Elongation factor Tu (TUFM), Chlorocebus sabaeus

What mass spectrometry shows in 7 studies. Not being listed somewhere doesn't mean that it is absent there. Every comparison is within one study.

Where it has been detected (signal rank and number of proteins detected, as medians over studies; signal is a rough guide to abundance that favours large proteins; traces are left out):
- COS-7 cells	no. 130 of 7900 (1 study)
- Vero E6 cells (Chlorocebus sabaeus with Severe acute respiratory syndrome coronavirus 2)	no. 98 of 2900 (6 studies, 79 to 1600)
- Vero E6 cells	no. 670 of 5100 (2 studies, 560 to 780)